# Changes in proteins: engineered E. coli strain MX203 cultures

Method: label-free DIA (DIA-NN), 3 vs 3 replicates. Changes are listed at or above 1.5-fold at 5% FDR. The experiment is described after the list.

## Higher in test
symbol	protein_id	protein	fold_change	replicates_agreeing	q
atoB	P76461	Acetyl-CoA acetyltransferase	39-fold	3/3	2e-08
ade	P31441	Adenine deaminase	10-fold	2/2	0.001
arnB	P77690	UDP-4-amino-4-deoxy-L-arabinose--oxoglutarate aminotransferase	8.1-fold	3/3	0.002
djlA	P31680	Co-chaperone protein DjlA	6.2-fold	3/3	0.0009
gldA	P0A9S5	Glycerol dehydrogenase	6-fold	3/3	4e-05
cspG	P0A978	Cold shock-like protein CspG	5.4-fold	3/3	0.006
rutA	P75898	Pyrimidine monooxygenase RutA	5.1-fold	3/3	0.006
ydfZ	P64463	Putative selenoprotein YdfZ	4.9-fold	3/3	6e-05
argF	P06960	Ornithine carbamoyltransferase subunit F	4.5-fold	3/3	0.002
ybcJ	P0AAS7	Putative RNA-binding protein YbcJ	4.2-fold	3/3	0.02
zur	P0AC51	Zinc uptake regulation protein	4.1-fold	3/3	0.04
rpmE	P0A7M9	Large ribosomal subunit protein bL31	3.7-fold	3/3	0.0005
hdeB	P0AET2	Acid stress chaperone HdeB	3.5-fold	3/3	0.002
gadA	P69908	Glutamate decarboxylase alpha	3.3-fold	3/3	5e-07
narG	P09152	Respiratory nitrate reductase 1 alpha chain	3.2-fold	3/3	6e-05
uspF	P37903	Universal stress protein F	3.2-fold	3/3	9e-06
fur	P0A9A9	Ferric uptake regulation protein	3.1-fold	3/3	0.0002
argC	P11446	N-acetyl-gamma-glutamyl-phosphate reductase	3.1-fold	3/3	0.0007
metB	P00935	Cystathionine gamma-synthase	3-fold	3/3	2e-06
purF	P0AG16	Amidophosphoribosyltransferase	3-fold	3/3	0.01
metL	P00562	Bifunctional aspartokinase/homoserine dehydrogenase 2	2.9-fold	3/3	0.0001
pyrI	P0A7F3	Aspartate carbamoyltransferase regulatory chain	2.7-fold	3/3	0.01
ybdL	P77806	Methionine aminotransferase	2.7-fold	3/3	0.03
ybeD	P0A8J4	UPF0250 protein YbeD	2.7-fold	3/3	0.02
modA	P37329	Molybdate-binding protein ModA	2.7-fold	3/3	0.0002
pstS	P0AG82	Phosphate-binding protein PstS	2.6-fold	3/3	0.006
metAS	P07623	Homoserine O-succinyltransferase	2.5-fold	3/3	5e-05
mioC	P03817	Protein MioC	2.5-fold	3/3	0.01
katG	P13029	Catalase-peroxidase	2.5-fold	3/3	4e-05
adhP	P39451	Alcohol dehydrogenase, propanol-preferring	2.4-fold	3/3	6e-05
cbpA	P36659	Curved DNA-binding protein	2.4-fold	3/3	0.002
gadC	P63235	Glutamate/gamma-aminobutyrate antiporter	2.3-fold	3/3	0.0001
ilvA	P04968	L-threonine dehydratase biosynthetic IlvA	2.3-fold	3/3	0.02
gatD	P0A9S3	Galactitol 1-phosphate 5-dehydrogenase	2.3-fold	3/3	0.0004
yfcZ	P0AD33	UPF0381 protein YfcZ	2.3-fold	3/3	0.002
gltI	P37902	Glutamate/aspartate import solute-binding protein	2.3-fold	3/3	7e-06
ycdX	P75914	Probable phosphatase YcdX	2.2-fold	3/3	0.004
pyrB	P0A786	Aspartate carbamoyltransferase catalytic subunit	2.2-fold	3/3	3e-05
prmB	P39199	Ribosomal protein uL3 glutamine methyltransferase	2.1-fold	3/3	0.001
argA	P0A6C5	Amino-acid acetyltransferase	2.1-fold	3/3	0.001
thrB	P00547	Homoserine kinase	2.1-fold	3/3	0.02
baeR	P69228	Transcriptional regulatory protein BaeR	2.1-fold	3/3	0.05
cydA	P0ABJ9	Cytochrome bd-I ubiquinol oxidase subunit 1	2-fold	3/3	9e-05
ackA	P0A6A3	Acetate kinase	2-fold	3/3	0.0001
ahpC	P0AE08	Alkyl hydroperoxide reductase C	2-fold	3/3	0.0001
argI	P04391	Ornithine carbamoyltransferase subunit I	1.9-fold	3/3	0.0002
iadA	P39377	Isoaspartyl dipeptidase	1.9-fold	3/3	0.002
frdA	P00363	Fumarate reductase flavoprotein subunit	1.9-fold	3/3	0.02
carA	P0A6F1	Carbamoyl phosphate synthase small chain	1.9-fold	3/3	0.007
asnA	P00963	Aspartate--ammonia ligase	1.9-fold	3/3	0.03
hslV	P0A7B8	ATP-dependent protease subunit HslV	1.9-fold	3/3	0.02
clpB	P63284	Chaperone protein ClpB	1.8-fold	3/3	7e-06
pykA	P21599	Pyruvate kinase II	1.8-fold	3/3	2e-05
thrA	P00561	Bifunctional aspartokinase/homoserine dehydrogenase 1	1.8-fold	3/3	0.0002
narH	P11349	Respiratory nitrate reductase 1 beta chain	1.8-fold	3/3	0.0007
purH	P15639	Bifunctional purine biosynthesis protein PurH	1.8-fold	3/3	0.006
ldhA	P52643	D-lactate dehydrogenase	1.8-fold	3/3	0.0005
ftnA	P0A998	Bacterial non-heme ferritin	1.8-fold	3/3	0.02
aroB	P07639	3-dehydroquinate synthase	1.7-fold	3/3	0.02
eda	P0A955	KHG/KDPG aldolase	1.7-fold	3/3	0.0009
ompW	P0A915	Outer membrane protein W	1.7-fold	3/3	0.008
dksA	P0ABS1	RNA polymerase-binding transcription factor DksA	1.7-fold	3/3	0.006
purN	P08179	Phosphoribosylglycinamide formyltransferase	1.7-fold	3/3	0.03
nrdA	P00452	Ribonucleoside-diphosphate reductase 1 subunit alpha	1.7-fold	3/3	0.03
groES	P0A6F9	Co-chaperonin GroES	1.7-fold	3/3	0.001
asnB	P22106	Asparagine synthetase B [glutamine-hydrolyzing]	1.7-fold	3/3	3e-05
livK	P04816	Leucine-specific-binding protein	1.7-fold	3/3	0.009
gltD	P09832	Glutamate synthase [NADPH] small chain	1.6-fold	3/3	5e-05
ygiW	P0ADU5	Protein YgiW	1.6-fold	3/3	0.006
htpG	P0A6Z3	Chaperone protein HtpG	1.6-fold	3/3	0.0002
gdhA	P00370	NADP-specific glutamate dehydrogenase	1.6-fold	3/3	0.0002
yccJ	P0AB14	Uncharacterized protein YccJ	1.6-fold	3/3	0.03
yqgE	P0A8W5	UPF0301 protein YqgE	1.6-fold	3/3	0.04
uspD	P0AAB8	Universal stress protein D	1.6-fold	3/3	0.02
pckA	P22259	Phosphoenolpyruvate carboxykinase (ATP)	1.6-fold	3/3	0.02
cydB	P0ABK2	Cytochrome bd-I ubiquinol oxidase subunit 2	1.6-fold	3/3	0.03
ydcS	P76108	Bifunctional polyhydroxybutyrate synthase / ABC transporter periplasmic binding protein	1.6-fold	3/3	0.04
dnaK	P0A6Y8	Chaperone protein DnaK	1.6-fold	3/3	3e-05
yeaD	P39173	Putative glucose-6-phosphate 1-epimerase	1.6-fold	3/3	0.05
bcp	P0AE52	Peroxiredoxin Bcp	1.6-fold	3/3	0.01
grcA	P68066	Autonomous glycyl radical cofactor	1.6-fold	3/3	0.0004
metJ	P0A8U6	Met repressor	1.6-fold	3/3	0.007
yihD	P0ADP9	Protein YihD	1.6-fold	3/3	0.05
grpE	P09372	Protein GrpE	1.6-fold	3/3	0.008
uspG	P39177	Universal stress protein UP12	1.5-fold	3/3	0.003
gatA	P69828	PTS system galactitol-specific EIIA component	1.5-fold	3/3	0.0001
metC	P06721	Cystathionine beta-lyase MetC	1.5-fold	3/3	5e-05
argD	P18335	Acetylornithine/succinyldiaminopimelate aminotransferase	1.5-fold	3/3	7e-05
argG	P0A6E4	Argininosuccinate synthase	1.5-fold	3/3	5e-05
artJ	P30860	ABC transporter arginine-binding protein 1	1.5-fold	3/3	0.0002
slp	P37194	Outer membrane protein Slp	1.5-fold	3/3	0.01
darP	P0A8X0	Dual-action ribosomal maturation protein DarP	1.5-fold	3/3	0.03

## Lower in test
gene	accession	name	fold_change	replicates_agreeing	q
yqhD	Q46856	NADPH-dependent aldehyde reductase YqhD	73-fold	3/3	1e-08
zinT	P76344	Metal-binding protein ZinT	43-fold	3/3	2e-06
dkgA	Q46857	Methylglyoxal reductase DkgA	24-fold	3/3	2e-08
yciF	P21362	Protein YciF	20-fold	3/3	0.01
tcyN	P37774	L-cystine transport system ATP-binding protein TcyN	17-fold	2/2	0.0007
ugd	P76373	UDP-glucose 6-dehydrogenase	7.8-fold	3/3	2e-05
flu	P39180	Antigen 43	7.6-fold	2/2	0.02
trpE	P00895	Anthranilate synthase component 1	7.3-fold	3/3	1e-07
trpGD	P00904	Bifunctional protein TrpGD	7.1-fold	3/3	2e-06
nadA	P11458	Quinolinate synthase	6.3-fold	3/3	0.005
astC	P77581	Succinylornithine transaminase	5.6-fold	3/3	0.02
cycA	P0AAE0	D-serine/D-alanine/glycine transporter	5.6-fold	3/3	0.0009
thiF	P30138	Sulfur carrier protein ThiS adenylyltransferase	5.5-fold	2/2	0.001
trpC	P00909	Tryptophan biosynthesis protein TrpCF	4.9-fold	3/3	5e-07
znuA	P39172	High-affinity zinc uptake system protein ZnuA	4.8-fold	3/3	9e-06
trkA	P0AGI8	Trk system potassium uptake protein TrkA	4.4-fold	3/3	0.0003
rutC	P0AFQ5	3-aminoacrylate deaminase RutC	4.3-fold	3/3	4e-05
trpB	P0A879	Tryptophan synthase beta chain	4.2-fold	3/3	5e-07
ysgA	P56262	Putative carboxymethylenebutenolidase	3.3-fold	3/3	0.0001
rutB	P75897	Ureidoacrylate amidohydrolase RutB	3.3-fold	3/3	2e-05
aroF	P00888	Phospho-2-dehydro-3-deoxyheptonate aldolase, Tyr-sensitive	3.2-fold	3/3	1e-05
wzc	P76387	Tyrosine-protein kinase wzc	3.2-fold	3/3	0.01
yghA	P0AG84	Uncharacterized oxidoreductase YghA	3.2-fold	3/3	7e-06
galE	P09147	UDP-glucose 4-epimerase	3.1-fold	3/3	0.002
ygiM	P0ADT8	Uncharacterized protein YgiM	3.1-fold	3/3	0.005
pqiB	P43671	Intermembrane transport protein PqiB	2.8-fold	3/3	0.02
fbp	P0A993	Fructose-1,6-bisphosphatase class 1	2.8-fold	3/3	0.0006
trpA	P0A877	Tryptophan synthase alpha chain	2.8-fold	3/3	7e-05
thiG	P30139	Thiazole synthase	2.8-fold	3/3	0.04
potA	P69874	Spermidine/putrescine import ATP-binding protein PotA	2.7-fold	3/3	0.002
pliG	P76002	Inhibitor of g-type lysozyme	2.6-fold	3/3	0.0002
ytfQ	P39325	Galactofuranose-binding protein YtfQ	2.6-fold	3/3	0.002
iscR	P0AGK8	HTH-type transcriptional regulator IscR	2.6-fold	3/3	0.03
spy	P77754	Periplasmic chaperone Spy	2.5-fold	3/3	0.02
yeaO	P76243	Uncharacterized protein YeaO	2.5-fold	3/3	0.002
proX	P0AFM2	Glycine betaine/proline betaine-binding periplasmic protein	2.5-fold	3/3	0.007
yfhM	P76578	Alpha-2-macroglobulin	2.4-fold	3/3	0.0007
deaD	P0A9P6	ATP-dependent RNA helicase DeaD	2.4-fold	3/3	0.05
nadB	P10902	L-aspartate oxidase	2.3-fold	3/3	0.002
relA	P0AG20	GTP pyrophosphokinase	2.3-fold	3/3	0.002
ybaY	P77717	Uncharacterized lipoprotein YbaY	2.2-fold	3/3	3e-05
ycbX	P75863	Uncharacterized protein YcbX	2.2-fold	3/3	0.03
proC	P0A9L8	Pyrroline-5-carboxylate reductase	2.1-fold	3/3	0.04
dapE	P0AED7	Succinyl-diaminopimelate desuccinylase	2.1-fold	3/3	0.03
corA	P0ABI4	Magnesium transport protein CorA	2.1-fold	3/3	0.03
thiE	P30137	Thiamine-phosphate synthase	2.1-fold	3/3	7e-05
nlpE	P40710	Lipoprotein NlpE	2.1-fold	3/3	0.05
aceB	P08997	Malate synthase A	2-fold	3/3	0.001
dadA	P0A6J5	D-amino acid dehydrogenase	2-fold	3/3	0.02
tyrA	P07023	T-protein	2-fold	3/3	8e-06
treA	P13482	Periplasmic trehalase	1.9-fold	3/3	0.0004
otsA	P31677	Trehalose-6-phosphate synthase	1.9-fold	3/3	0.0007
manA	P00946	Mannose-6-phosphate isomerase	1.9-fold	3/3	0.004
sbp	P0AG78	Sulfate-binding protein	1.9-fold	3/3	0.03
cysA	P16676	Sulfate/thiosulfate import ATP-binding protein CysA	1.9-fold	3/3	0.05
yceF	P0A729	7-methyl-GTP pyrophosphatase	1.9-fold	3/3	0.007
yhbO	P45470	Protein/nucleic acid deglycase 2	1.9-fold	3/3	0.0004
secY	P0AGA2	Protein translocase subunit SecY	1.8-fold	3/3	0.02
katE	P21179	Catalase HPII	1.8-fold	3/3	3e-05
btuE	P06610	Thioredoxin/glutathione peroxidase BtuE	1.8-fold	3/3	0.0002
plsB	P0A7A7	Glycerol-3-phosphate acyltransferase	1.8-fold	3/3	0.0003
yfbR	P76491	5'-deoxynucleotidase YfbR	1.8-fold	3/3	0.02
ydeI	P31130	Uncharacterized protein YdeI	1.7-fold	3/3	0.009
purK	P09029	N5-carboxyaminoimidazole ribonucleotide synthase	1.7-fold	3/3	0.05
treF	P62601	Cytoplasmic trehalase	1.7-fold	3/3	0.03
ybdK	P77213	Putative glutamate--cysteine ligase 2	1.7-fold	3/3	0.04
alaC	P77434	Glutamate-pyruvate aminotransferase AlaC	1.7-fold	3/3	0.004
potG	P31134	Putrescine transport ATP-binding protein PotG	1.7-fold	3/3	0.03
kgtP	P0AEX3	Alpha-ketoglutarate permease	1.7-fold	3/3	0.007
hchA	P31658	Protein/nucleic acid deglycase 1	1.7-fold	3/3	0.003
murE	P22188	UDP-N-acetylmuramoyl-L-alanyl-D-glutamate--2,6-diaminopimelate ligase	1.7-fold	3/3	0.004
rplW	P0ADZ0	Large ribosomal subunit protein uL23	1.6-fold	3/3	0.004
hemY	P0ACB7	Protein HemY	1.6-fold	3/3	0.05
rnc	P0A7Y0	Ribonuclease 3	1.6-fold	3/3	0.04
glcB	P37330	Malate synthase G	1.6-fold	3/3	3e-05
elaB	P0AEH5	Protein ElaB	1.6-fold	3/3	0.0007
murF	P11880	UDP-N-acetylmuramoyl-tripeptide--D-alanyl-D-alanine ligase	1.6-fold	3/3	0.01
rcsB	P0DMC7	Transcriptional regulatory protein RcsB	1.6-fold	3/3	0.006
wzzB	P76372	Chain length determinant protein	1.6-fold	3/3	0.01
gyrA	P0AES4	DNA gyrase subunit A	1.5-fold	3/3	0.0002
otsB	P31678	Trehalose-6-phosphate phosphatase	1.5-fold	3/3	0.04
yeaY	P0AA91	Uncharacterized lipoprotein YeaY	1.5-fold	3/3	0.03
pdxI	P25906	Pyridoxine 4-dehydrogenase	1.5-fold	3/3	0.003
der	P0A6P5	GTPase Der	1.5-fold	3/3	0.04
pssA	P23830	CDP-diacylglycerol--serine O-phosphatidyltransferase PssA	1.5-fold	3/3	0.005

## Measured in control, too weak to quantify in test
gene	accession	name	replicates_detected
gmd	P0AC88	GDP-mannose 4,6-dehydratase	3/3
ykgM	P0A7N1	Large ribosomal subunit protein bL31B	3/3
wza	P0A930	Putative polysaccharide export protein Wza	3/3
manB	P24175	Phosphomannomutase	3/3
znuC	P0A9X1	Zinc import ATP-binding protein ZnuC	3/3
wcaK	P71242	Colanic acid biosynthesis protein WcaK	3/3
glcE	P52073	Glycolate oxidase subunit GlcE	3/3
fcl	P32055	GDP-L-fucose synthase	3/3
cydC	P23886	Glutathione/L-cysteine transport system ATP-binding/permease protein CydC	3/3
yjbH	P32689	Uncharacterized lipoprotein YjbH	3/3
prpC	P31660	2-methylcitrate synthase	3/3
gatC	P69831	PTS system galactitol-specific EIIC component	3/3
exbB	P0ABU7	Biopolymer transport protein ExbB	3/3
ylaC	P0AAS0	Inner membrane protein YlaC	3/3
letB	P76272	Lipophilic envelope-spanning tunnel protein B	3/3
prpE	P77495	Propionate--CoA ligase	3/3
fadE	Q47146	Acyl-coenzyme A dehydrogenase	3/3
slmA	P0C093	Nucleoid occlusion factor SlmA	3/3

The comparison: 0.5 mM IPTG vs no IPTG, phaB plasmid. An engineered Escherichia coli strain whose growth depends on reoxidising NADPH, carrying a plasmid with the NADPH-dependent acetoacetyl-CoA reductase phaB, was grown with 0.5 mM IPTG or without inducer. Induction creates a 3-hydroxybutyrate pathway that consumes NADPH, relieving the strain's redox imbalance. Both cultures carry the same plasmid.

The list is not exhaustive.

The thiolase AtoB is strongly increased. The NADPH-dependent reductases YqhD and DkgA drop many-fold, in line with PhaB replacing them as an NADPH outlet. Colanic acid biosynthesis proteins and the zinc-uptake proteins ZinT, ZnuA and ZnuC are among those reduced or not detected after induction, while arginine, methionine and pyrimidine biosynthesis enzymes and the acid-stress proteins HdeB and GadA increase.